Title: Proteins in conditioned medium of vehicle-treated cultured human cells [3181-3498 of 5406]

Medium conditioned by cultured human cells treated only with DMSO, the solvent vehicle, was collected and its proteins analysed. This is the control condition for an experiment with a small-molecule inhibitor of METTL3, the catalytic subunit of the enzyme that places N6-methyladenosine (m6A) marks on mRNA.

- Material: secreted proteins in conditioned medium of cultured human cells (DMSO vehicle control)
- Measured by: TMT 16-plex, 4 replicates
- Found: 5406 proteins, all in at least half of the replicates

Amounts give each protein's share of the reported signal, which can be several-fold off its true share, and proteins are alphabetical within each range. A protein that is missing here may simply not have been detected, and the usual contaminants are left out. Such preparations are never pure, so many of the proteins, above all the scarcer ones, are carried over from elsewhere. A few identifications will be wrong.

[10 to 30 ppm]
AAAS (Aladin): known location: nucleus and nuclear pore complex; AARS2 (Alanine--tRNA ligase, mitochondrial): known location: mitochondrion; ABCB10 (ATP-binding cassette sub-family B member 10, mitochondrial): known location: mitochondrion; ABCD1 (ATP-binding cassette sub-family D member 1): known location: peroxisome and mitochondrion; ABLIM1 (Actin-binding LIM protein 1): known location: cytoplasm and cytoskeleton; ABRAXAS1 (BRCA1-A complex subunit Abraxas 1): known location: nucleus; ACAP2 (Arf-GAP with coiled-coil, ANK repeat and PH domain-containing protein 2): known location: cell membrane and endosome membrane; ADAM15 (Disintegrin and metalloproteinase domain-containing protein 15): known location: endomembrane system and cell junction; ADO (2-aminoethanethiol dioxygenase); AGPAT1 (1-acyl-sn-glycerol-3-phosphate acyltransferase alpha): known location: endoplasmic reticulum; ALDH4A1 (Delta-1-pyrroline-5-carboxylate dehydrogenase, mitochondrial): known location: mitochondrion; ALG5 (Dolichyl-phosphate beta-glucosyltransferase): known location: endoplasmic reticulum; AMPH (Amphiphysin): known location: cytoplasmic vesicle and secretory vesicle; AP2S1 (AP-2 complex subunit sigma): known location: cell membrane and membrane; ARFRP1 (ADP-ribosylation factor-related protein 1): known location: Golgi; ARHGAP12 (Rho GTPase-activating protein 12); ARHGAP17 (Rho GTPase-activating protein 17): known location: membrane and cytoplasm; ARL6IP1 (ADP-ribosylation factor-like protein 6-interacting protein 1): known location: endomembrane system and endoplasmic reticulum; ARMCX2 (Armadillo repeat-containing X-linked protein 2): known location: mitochondrion; ATG3 (Ubiquitin-like-conjugating enzyme ATG3): known location: cytoplasm; ATG7 (Ubiquitin-like modifier-activating enzyme ATG7): known location: cytoplasm and preautophagosomal structure; ATP5MJ (ATP synthase F(0) complex subunit j, mitochondrial): known location: mitochondrion; ATP6AP1 (V-type proton ATPase subunit S1): known location: endoplasmic reticulum and cytoplasmic vesicle; ATP6V1E1 (V-type proton ATPase subunit E 1): known location: apical cell membrane and cytoplasmic vesicle; BAZ1A (Bromodomain adjacent to zinc finger domain protein 1A): known location: nucleus; BCS1L (Mitochondrial chaperone BCS1): known location: mitochondrion.
BTBD16 (BTB/POZ domain-containing protein 16); BTN3A1 (Butyrophilin subfamily 3 member A1): known location: cell membrane; CASP8 (Caspase-8): known location: cytoplasm and nucleus; CCDC127 (Coiled-coil domain-containing protein 127); CCDC90B (Coiled-coil domain-containing protein 90B, mitochondrial): known location: mitochondrion; CCDC93 (Coiled-coil domain-containing protein 93): known location: early endosome; CD2BP2 (CD2 antigen cytoplasmic tail-binding protein 2): known location: cytoplasm and nucleus; CDH12 (Cadherin-12): known location: cell membrane; CDK7 (Cyclin-dependent kinase 7): known location: nucleus and cytoplasm; CDKAL1 (Threonylcarbamoyladenosine tRNA methylthiotransferase): known location: endoplasmic reticulum; CERS2 (Ceramide synthase 2): known location: endoplasmic reticulum; CIAO2A (Cytosolic iron-sulfur assembly component 2A): known location: cytoplasm; CLDND1 (Claudin domain-containing protein 1): known location: cell junction and tight junction; CLIP2 (CAP-Gly domain-containing linker protein 2): known location: cytoplasm and cytoskeleton; CLPTM1L (Lipid scramblase CLPTM1L): known location: endoplasmic reticulum; CNOT2 (CCR4-NOT transcription complex subunit 2): known location: cytoplasm and nucleus; COG4 (Conserved oligomeric Golgi complex subunit 4): known location: cytoplasm and cytosol; COG5 (Conserved oligomeric Golgi complex subunit 5): known location: cytoplasm and cytosol; COMP (Cartilage oligomeric matrix protein): known location: secreted and extracellular space; COPS4 (COP9 signalosome complex subunit 4): known location: cytoplasm and nucleus; COPS6 (COP9 signalosome complex subunit 6): known location: nucleus and cytoplasm; COPZ1 (Coatomer subunit zeta-1): known location: cytoplasm and Golgi; COX6C (Cytochrome c oxidase subunit 6C): known location: mitochondrion; CRABP2 (Cellular retinoic acid-binding protein 2): known location: cytoplasm and endoplasmic reticulum; CSK (Tyrosine-protein kinase CSK): known location: cytoplasm and cell membrane; CTCF (Transcriptional repressor CTCF): known location: nucleus and nucleoplasm.
CTNNBL1 (Beta-catenin-like protein 1): known location: nucleus and cytoplasm; CTSO (Cathepsin O): known location: lysosome; CUX1 (Homeobox protein cut-like 1): known location: nucleus; CYB5A (Cytochrome b5): known location: endoplasmic reticulum and microsome membrane; DAAM1 (Disheveled-associated activator of morphogenesis 1): known location: cytoplasm and cytoskeleton; DBT (Lipoamide acyltransferase component of branched-chain alpha-keto acid dehydrogenase complex, mitochondrial): known location: mitochondrion; DCTN6 (Dynactin subunit 6): known location: cytoplasm and cytoskeleton; DDX24 (ATP-dependent RNA helicase DDX24): known location: cytoplasm and nucleus; DERL2 (Derlin-2): known location: endoplasmic reticulum; DLGAP4 (Disks large-associated protein 4): known location: membrane; DNAAF5 (Dynein axonemal assembly factor 5): known location: cytoplasm and dynein axonemal particle; DNAJB12 (DnaJ homolog subfamily B member 12): known location: endoplasmic reticulum and nucleus; DNAJC21 (DnaJ homolog subfamily C member 21): known location: cytoplasm and nucleus; DOCK4 (Dedicator of cytokinesis protein 4): known location: cell membrane and cell projection; DOCK6 (Dedicator of cytokinesis protein 6): known location: cytoplasm and perinuclear region; EFNB2 (Ephrin-B2): known location: cell membrane and cell junction; EHBP1 (EH domain-binding protein 1): known location: cytoplasm and membrane; EIF1B (Eukaryotic translation initiation factor 1b); EPN2 (Epsin-2): known location: cytoplasm and cytoplasmic vesicle; ERAP2 (Endoplasmic reticulum aminopeptidase 2): known location: endoplasmic reticulum; ERC1 (ELKS/Rab6-interacting/CAST family member 1): known location: cytoplasm and cytoskeleton; ERCC2 (General transcription and DNA repair factor IIH helicase subunit XPD): known location: nucleus and cytoplasm; EXOC1 (Exocyst complex component 1): known location: midbody and midbody ring; EXOC8 (Exocyst complex component 8): known location: cytoplasm and perinuclear region; EXOSC10 (Exosome complex component 10): known location: cytoplasm and nucleus; EXTL3 (Exostosin-like 3): known location: endoplasmic reticulum and Golgi.
F2RL1 (Proteinase-activated receptor 2): known location: cell membrane; FAM3A (Protein FAM3A): known location: secreted; FAM91A1 (Protein FAM91A1): known location: Golgi and cytoplasmic vesicle; FECH (Ferrochelatase, mitochondrial): known location: mitochondrion; FHIT (Bis(5'-adenosyl)-triphosphatase): known location: cytoplasm and mitochondrion; FIBP (Acidic fibroblast growth factor intracellular-binding protein): known location: nucleus and endomembrane system; FNTA (Protein farnesyltransferase/geranylgeranyltransferase type-1 subunit alpha); FRMD6 (FERM domain-containing protein 6): known location: cytoplasm and cell membrane; FTSJ3 (pre-rRNA 2'-O-ribose RNA methyltransferase FTSJ3): known location: nucleus and nucleolus; FZD2 (Frizzled-2): known location: membrane and cell membrane; GALNS (N-acetylgalactosamine-6-sulfatase): known location: lysosome; GFM2 (Ribosome-releasing factor 2, mitochondrial): known location: mitochondrion; GIGYF2 (GRB10-interacting GYF protein 2); GLT8D1 (Glycosyltransferase 8 domain-containing protein 1): known location: membrane; GOLGA1 (Golgin subfamily A member 1): known location: Golgi and cytoplasmic vesicle; GORASP2 (Golgi reassembly-stacking protein 2): known location: Golgi and endoplasmic reticulum; GPD1L (Glycerol-3-phosphate dehydrogenase 1-like protein): known location: cytoplasm; GPHN (Gephyrin): known location: postsynaptic cell membrane and cell membrane; GRWD1 (Glutamate-rich WD repeat-containing protein 1): known location: nucleus and nucleolus; HACD3 (Very-long-chain (3R)-3-hydroxyacyl-CoA dehydratase 3): known location: endoplasmic reticulum; HBEGF (Proheparin-binding EGF-like growth factor): known location: secreted and extracellular space; HCCS (Holocytochrome c-type synthase): known location: mitochondrion and membrane; HELZ2 (3'-5' exoribonuclease HELZ2): known location: cytoplasm; HMGCL (Hydroxymethylglutaryl-CoA lyase, mitochondrial): known location: mitochondrion and peroxisome; HOOK3 (Protein Hook homolog 3): known location: cytoplasm and cytoskeleton; HSPA14 (Heat shock 70 kDa protein 14): known location: cytoplasm and cytosol.
HTRA2 (Serine protease HTRA2, mitochondrial): known location: mitochondrion and endoplasmic reticulum; INTS13 (Integrator complex subunit 13): known location: nucleus and cytoplasm; INTS7 (Integrator complex subunit 7): known location: nucleus and chromosome; INTS8 (Integrator complex subunit 8): known location: nucleus and chromosome; ISCA2 (Iron-sulfur cluster assembly 2 homolog, mitochondrial): known location: mitochondrion; ITGB5 (Integrin beta-5): known location: cell membrane; ITPRID2 (Protein ITPRID2): known location: cytoplasm; ITPRIP (Inositol 1,4,5-trisphosphate receptor-interacting protein): known location: cell membrane and nucleus; JAK1 (Tyrosine-protein kinase JAK1): known location: endomembrane system; KEAP1 (Kelch-like ECH-associated protein 1): known location: cytoplasm and nucleus; KGD4 (Alpha-ketoglutarate dehydrogenase component 4): known location: mitochondrion; KIF1C (Kinesin-like protein KIF1C): known location: cytoplasm and cytoskeleton; KIFBP (KIF-binding protein): known location: cytoplasm and cytoskeleton; KIRREL1 (Kin of IRRE-like protein 1): known location: cell membrane; KMT2A (Histone-lysine N-methyltransferase 2A): known location: nucleus; KPNA1 (Importin subunit alpha-5): known location: cytoplasm and nucleus; KYAT3 (Kynurenine--oxoglutarate transaminase 3); L2HGDH (L-2-hydroxyglutarate dehydrogenase, mitochondrial): known location: mitochondrion; LARP4 (La-related protein 4): known location: cytoplasm and stress granule; LAYN (Layilin): known location: membrane; LCLAT1 (Lysocardiolipin acyltransferase 1): known location: endoplasmic reticulum; LMBRD2 (G-protein coupled receptor-associated protein LMBRD2): known location: cell membrane; LMCD1 (LIM and cysteine-rich domains protein 1): known location: cytoplasm and nucleus; LPCAT2 (Lysophosphatidylcholine acyltransferase 2): known location: endoplasmic reticulum and Golgi; LPXN (Leupaxin): known location: cytoplasm and cell junction; LRIG2 (Leucine-rich repeats and immunoglobulin-like domains protein 2): known location: cell membrane and cytoplasm.
LRRC40 (Leucine-rich repeat-containing protein 40); MAFF (Transcription factor MafF): known location: nucleus; MAGEC2 (Melanoma-associated antigen C2): known location: cytoplasm and nucleus; MAOA (Amine oxidase [flavin-containing] A): known location: mitochondrion; MAP4K4 (Mitogen-activated protein kinase kinase kinase kinase 4): known location: cytoplasm; MAP7D3 (MAP7 domain-containing protein 3): known location: cytoplasm and cytoskeleton; MBNL2 (Muscleblind-like protein 2): known location: nucleus and cytoplasm; MDN1 (Midasin): known location: nucleus and nucleolus; MECP2 (Methyl-CpG-binding protein 2): known location: nucleus; MERTK (Tyrosine-protein kinase Mer): known location: cell membrane; MFSD10 (Major facilitator superfamily domain-containing protein 10): known location: nucleus and cell membrane; MINDY3 (Ubiquitin carboxyl-terminal hydrolase MINDY-3): known location: nucleus; MIPEP (Mitochondrial intermediate peptidase): known location: mitochondrion; MLH1 (DNA mismatch repair protein Mlh1): known location: nucleus and chromosome; MMAB (Corrinoid adenosyltransferase MMAB): known location: mitochondrion; MMS19 (MMS19 nucleotide excision repair protein homolog): known location: nucleus and cytoplasm; MMTAG2 (Multiple myeloma tumor-associated protein 2); MRPL21 (Large ribosomal subunit protein bL21m): known location: mitochondrion; MRPL47 (Large ribosomal subunit protein uL29m): known location: mitochondrion; MRPS12 (Small ribosomal subunit protein uS12m): known location: mitochondrion; MRPS34 (Small ribosomal subunit protein mS34): known location: mitochondrion; MRS2 (Magnesium transporter MRS2 homolog, mitochondrial): known location: mitochondrion; MTARC2 (Mitochondrial amidoxime reducing component 2): known location: mitochondrion and peroxisome; MTIF2 (Translation initiation factor IF-2, mitochondrial): known location: mitochondrion; MTPAP (Poly(A) RNA polymerase, mitochondrial): known location: cytoplasm and mitochondrion; MTX1 (Metaxin-1): known location: membrane and mitochondrion.
NAPB (Beta-soluble NSF attachment protein): known location: membrane; NDRG1 (Protein NDRG1): known location: cytoplasm and cytosol; NDUFA8 (NADH dehydrogenase [ubiquinone] 1 alpha subcomplex subunit 8): known location: mitochondrion; NDUFB11 (NADH dehydrogenase [ubiquinone] 1 beta subcomplex subunit 11, mitochondrial): known location: mitochondrion; NDUFB5 (NADH dehydrogenase [ubiquinone] 1 beta subcomplex subunit 5, mitochondrial): known location: mitochondrion; NDUFS4 (NADH dehydrogenase [ubiquinone] iron-sulfur protein 4, mitochondrial): known location: mitochondrion; NDUFS8 (NADH dehydrogenase [ubiquinone] iron-sulfur protein 8, mitochondrial): known location: mitochondrion; NDUFV2 (NADH dehydrogenase [ubiquinone] flavoprotein 2, mitochondrial): known location: mitochondrion; NIN (Ninein): known location: cytoplasm and cytoskeleton; NLE1 (Notchless protein homolog 1): known location: nucleus and nucleolus; NMT2 (Glycylpeptide N-tetradecanoyltransferase 2): known location: cytoplasm and membrane; NOP53 (Ribosome biogenesis protein NOP53): known location: nucleus and nucleolus; NR3C1 (Glucocorticoid receptor): known location: cytoplasm and nucleus; NT5DC2 (5'-nucleotidase domain-containing protein 2): known location: cytoplasm; NUDT12 (NAD-capped RNA hydrolase NUDT12): known location: cytoplasm and peroxisome; NUDT19 (Acyl-coenzyme A diphosphatase NUDT19): known location: peroxisome; NUP50 (Nuclear pore complex protein Nup50): known location: nucleus and nuclear pore complex; OSBPL9 (Oxysterol-binding protein-related protein 9): known location: late endosome membrane and Golgi; OSGEP (tRNA N6-adenosine threonylcarbamoyltransferase): known location: cytoplasm and nucleus; OTUD6B (Deubiquitinase OTUD6B); OTULIN (Ubiquitin thioesterase otulin): known location: cytoplasm; OVCA2 (Esterase OVCA2); PAAF1 (Proteasomal ATPase-associated factor 1); PACS1 (Phosphofurin acidic cluster sorting protein 1): known location: Golgi; PACSIN3 (Protein kinase C and casein kinase substrate in neurons protein 3): known location: cytoplasm and cell membrane; PAG1 (Phosphoprotein associated with glycosphingolipid-enriched microdomains 1): known location: cell membrane.
PALLD (Palladin): known location: cytoplasm and cytoskeleton; PCM1 (Pericentriolar material 1 protein): known location: cytoplasm and cytoskeleton; PDGFRL (Platelet-derived growth factor receptor-like protein): known location: secreted; PDLIM4 (PDZ and LIM domain protein 4): known location: cytoplasm and cytoskeleton; PDPK1 (3-phosphoinositide-dependent protein kinase 1): known location: cytoplasm and nucleus; PEAR1 (Platelet endothelial aggregation receptor 1): known location: cell membrane and cell projection; PEF1 (Peflin): known location: cytoplasm and endoplasmic reticulum; PEX14 (Peroxisomal membrane protein PEX14): known location: peroxisome; PFKFB2 (6-phosphofructo-2-kinase/fructose-2,6-bisphosphatase 2); PHLDB2 (Pleckstrin homology-like domain family B member 2): known location: cytoplasm and cell cortex; PIK3R2 (Phosphatidylinositol 3-kinase regulatory subunit beta); PIP4K2C (Phosphatidylinositol 5-phosphate 4-kinase type-2 gamma): known location: endoplasmic reticulum and cytoplasm; PITPNA (Phosphatidylinositol transfer protein alpha isoform): known location: cytoplasm and nucleus; PLCD3 (1-phosphatidylinositol 4,5-bisphosphate phosphodiesterase delta-3): known location: membrane and cytoplasm; PLEKHA5 (Pleckstrin homology domain-containing family A member 5): known location: cytoplasm; PLIN2 (Perilipin-2): known location: membrane and lipid droplet; PLPP2 (Phospholipid phosphatase 2): known location: membrane and cell membrane; POFUT2 (GDP-fucose protein O-fucosyltransferase 2): known location: endoplasmic reticulum and Golgi; POGLUT2 (Protein O-glucosyltransferase 2): known location: endoplasmic reticulum; POLR1B (DNA-directed RNA polymerase I subunit RPA2): known location: nucleus and nucleolus; POLR1G (DNA-directed RNA polymerase I subunit RPA34): known location: nucleus and nucleolus; PPHLN1 (Periphilin-1): known location: nucleus and cytoplasm; PPP2R5E (Serine/threonine-protein phosphatase 2A 56 kDa regulatory subunit epsilon isoform): known location: cytoplasm; PSEN1 (Presenilin-1): known location: endoplasmic reticulum and Golgi; PSMG1 (Proteasome assembly chaperone 1): known location: cytoplasm and endoplasmic reticulum; PTPN12 (Tyrosine-protein phosphatase non-receptor type 12): known location: cytoplasm and cell junction.
PTRHD1 (Putative peptidyl-tRNA hydrolase PTRHD1); PUM1 (Pumilio homolog 1): known location: cytoplasm and p-body; PURA (Transcriptional activator protein Pur-alpha): known location: nucleus; PUS1 (Pseudouridylate synthase 1 homolog): known location: mitochondrion and nucleus; PWP2 (Periodic tryptophan protein 2 homolog): known location: nucleus and nucleolus; QKI (KH domain-containing RNA-binding protein QKI): known location: nucleus and cytoplasm; RAB23 (Ras-related protein Rab-23): known location: cell membrane and cytoplasm; RANBP9 (Ran-binding protein 9): known location: cytoplasm and nucleus; RARG (Retinoic acid receptor gamma): known location: nucleus and cytoplasm; RBM42 (RNA-binding protein 42): known location: nucleus and cytoplasm; RCN3 (Reticulocalbin-3): known location: endoplasmic reticulum; RDH13 (Retinol dehydrogenase 13): known location: mitochondrion; RGS10 (Regulator of G-protein signaling 10): known location: cytoplasm and cytosol; RHOB (Rho-related GTP-binding protein RhoB): known location: late endosome membrane and cell membrane; RIOX2 (Ribosomal oxygenase 2): known location: nucleus and nucleolus; RNF114 (E3 ubiquitin-protein ligase RNF114): known location: cytoplasm and nucleus; RNF13 (E3 ubiquitin-protein ligase RNF13): known location: endoplasmic reticulum and late endosome membrane; RNF149 (E3 ubiquitin-protein ligase RNF149): known location: membrane; RNF167 (E3 ubiquitin-protein ligase RNF167): known location: lysosome and endosome membrane; RNF2 (E3 ubiquitin-protein ligase RING2): known location: nucleus and cytoplasm; RNMT (mRNA cap guanine-N(7) methyltransferase): known location: nucleus; RPL22 (Large ribosomal subunit protein eL22): known location: cytoplasm; RPL35 (Large ribosomal subunit protein uL29): known location: cytoplasm; RPP30 (Ribonuclease P protein subunit p30): known location: nucleus and nucleolus; RPUSD2 (Pseudouridylate synthase RPUSD2); RRAGB (Ras-related GTP-binding protein B): known location: cytoplasm and lysosome.
RUFY2 (RUN and FYVE domain-containing protein 2): known location: nucleus; RUSF1 (RUS family member 1): known location: membrane; RWDD1 (RWD domain-containing protein 1); SAAL1 (Protein SAAL1): known location: nucleus; SCAF11 (Protein SCAF11): known location: nucleus; SCAMP1 (Secretory carrier-associated membrane protein 1): known location: Golgi and recycling endosome membrane; SCO2 (Protein SCO2 homolog, mitochondrial): known location: mitochondrion; SCPEP1 (Retinoid-inducible serine carboxypeptidase): known location: secreted; SDAD1 (Protein SDA1 homolog): known location: nucleus and nucleolus; SDC2 (Syndecan-2): known location: membrane; SEC11C (Signal peptidase complex catalytic subunit SEC11C): known location: endoplasmic reticulum; SETD3 (Actin-histidine N-methyltransferase): known location: cytoplasm and nucleus; SF3B5 (Splicing factor 3B subunit 5): known location: nucleus; SHOC2 (Leucine-rich repeat protein SHOC-2): known location: cytoplasm and nucleus; SHTN1 (Shootin-1): known location: perikaryon and cell projection; SLC20A1 (Sodium-dependent phosphate transporter 1): known location: cell membrane; SLC26A2 (Sulfate transporter): known location: cell membrane and apical cell membrane; SLC30A7 (Zinc transporter 7): known location: Golgi and cytoplasmic vesicle; SLC33A1 (Acetyl-coenzyme A transporter 1): known location: endoplasmic reticulum; SLC35B2 (Adenosine 3'-phospho 5'-phosphosulfate transporter 1): known location: Golgi; SLC35F6 (Solute carrier family 35 member F6): known location: mitochondrion and lysosome; SLMAP (Sarcolemmal membrane-associated protein): known location: cell membrane and sarcolemma; SMAD2 (Mothers against decapentaplegic homolog 2): known location: cytoplasm and nucleus; SMAD4 (Mothers against decapentaplegic homolog 4): known location: cytoplasm and nucleus; SMC6 (Structural maintenance of chromosomes protein 6): known location: nucleus and chromosome; SMIM12 (Small integral membrane protein 12): known location: membrane.
SMPD4 (Sphingomyelin phosphodiesterase 4): known location: endoplasmic reticulum and Golgi; SMTN (Smoothelin): known location: cytoplasm and cytoskeleton; SMYD2 (N-lysine methyltransferase SMYD2): known location: cytoplasm and cytosol; SNX7 (Sorting nexin-7): known location: early endosome membrane; SPINT2 (Kunitz-type protease inhibitor 2): known location: cell membrane and cytoplasm; SPR (Sepiapterin reductase): known location: cytoplasm; SSR1 (Translocon-associated protein subunit alpha): known location: endoplasmic reticulum; STK24 (Serine/threonine-protein kinase 24): known location: cytoplasm and nucleus; STK38 (Serine/threonine-protein kinase 38): known location: nucleus and cytoplasm; STUB1 (E3 ubiquitin-protein ligase CHIP): known location: cytoplasm and nucleus; STX3 (Syntaxin-3): known location: apical cell membrane and nucleus; SYNJ2BP (Synaptojanin-2-binding protein): known location: mitochondrion; TAB1 (TGF-beta-activated kinase 1 and MAP3K7-binding protein 1): known location: cytoplasm and cytosol; TBC1D24 (TBC1 domain family member 24): known location: cell membrane and cytoplasm; TBC1D4 (TBC1 domain family member 4): known location: cytoplasm; TBK1 (Serine/threonine-protein kinase TBK1): known location: cytoplasm; THOC1 (THO complex subunit 1): known location: nucleus and nucleoplasm; THOC3 (THO complex subunit 3): known location: nucleus; TIMM17B (Mitochondrial import inner membrane translocase subunit Tim17-B): known location: mitochondrion; TMEM106C (Transmembrane protein 106C): known location: endoplasmic reticulum and membrane; TMEM165 (Putative divalent cation/proton antiporter TMEM165): known location: Golgi; TMEM237 (Transmembrane protein 237): known location: membrane and cell projection; TMEM97 (Sigma intracellular receptor 2): known location: rough endoplasmic reticulum membrane and nucleus; TMSB4X (Thymosin beta-4): known location: cytoplasm and cytoskeleton; TNFRSF10A (Tumor necrosis factor receptor superfamily member 10A): known location: cell membrane and membrane raft; TNFRSF10D (Tumor necrosis factor receptor superfamily member 10D): known location: membrane.
TNIP1 (TNFAIP3-interacting protein 1): known location: cytoplasm and nucleus; TNS3 (Tensin-3): known location: cell junction and focal adhesion; TOP2A (DNA topoisomerase 2-alpha): known location: cytoplasm and nucleus; TOP2B (DNA topoisomerase 2-beta): known location: nucleus and nucleolus; TRAPPC3 (Trafficking protein particle complex subunit 3): known location: Golgi and endoplasmic reticulum; TRIM32 (E3 ubiquitin-protein ligase TRIM32): known location: cytoplasm and mitochondrion; TRIOBP (TRIO and F-actin-binding protein): known location: nucleus and cytoplasm; TRIP6 (Thyroid receptor-interacting protein 6): known location: cytoplasm and cytoskeleton; TRMT112 (Multifunctional methyltransferase subunit TRM112-like protein): known location: nucleus and nucleoplasm; TRMT61A (tRNA (adenine(58)-N(1))-methyltransferase catalytic subunit TRMT61A): known location: nucleus; TSPO (Translocator protein): known location: mitochondrion; TSR1 (Pre-rRNA-processing protein TSR1 homolog): known location: nucleus and nucleolus; TSSC4 (U5 small nuclear ribonucleoprotein TSSC4): known location: nucleus and cytoplasm; TUSC3 (Dolichyl-diphosphooligosaccharide--protein glycosyltransferase subunit TUSC3): known location: endoplasmic reticulum; TXLNG (Gamma-taxilin): known location: nucleus and cytoplasm; TYMP (Thymidine phosphorylase); UACA (Uveal autoantigen with coiled-coil domains and ankyrin repeats): known location: nucleus and cytoplasm; UAP1L1 (UDP-N-acetylhexosamine pyrophosphorylase-like protein 1); UBL4A (Ubiquitin-like protein 4A): known location: cytoplasm and cytosol; UBQLN4 (Ubiquilin-4): known location: nucleus and cytoplasm; VAMP2 (Vesicle-associated membrane protein 2): known location: cytoplasmic vesicle and secretory vesicle; VPS33B (Vacuolar protein sorting-associated protein 33B): known location: late endosome membrane and lysosome; VPS41 (Vacuolar protein sorting-associated protein 41 homolog): known location: endosome membrane and late endosome membrane; VPS51 (Vacuolar protein sorting-associated protein 51 homolog): known location: Golgi and recycling endosome; VPS53 (Vacuolar protein sorting-associated protein 53 homolog): known location: Golgi and endosome membrane; WASF2 (Actin-binding protein WASF2): known location: cytoplasm and cytoskeleton.
WDR83 (WD repeat domain-containing protein 83): known location: cytoplasm and lysosome; XPO4 (Exportin-4): known location: cytoplasm and nucleus; ZCCHC8 (Zinc finger CCHC domain-containing protein 8): known location: nucleus and nucleoplasm; ZDHHC17 (Palmitoyltransferase ZDHHC17): known location: Golgi and cytoplasmic vesicle membrane; ZNF330 (Zinc finger protein 330): known location: nucleus and nucleolus; ZYX (Zyxin): known location: cytoplasm and cytoskeleton.